Tc00.1047053509539.50 (Small GTP-binding protein, putative), Trypanosoma cruzi

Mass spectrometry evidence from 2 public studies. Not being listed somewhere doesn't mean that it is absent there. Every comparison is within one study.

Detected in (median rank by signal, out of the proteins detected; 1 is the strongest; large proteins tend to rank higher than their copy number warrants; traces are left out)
- trypomastigotes | #340 of 3400 (1 study)
- amastigotes | #460 of 4700 (1 study)
- cultured cells | #310 of 1900 (1 study)
- cultured cells | #410 of 1900 (1 study)
- epimastigotes | #1900 of 7500 (1 study)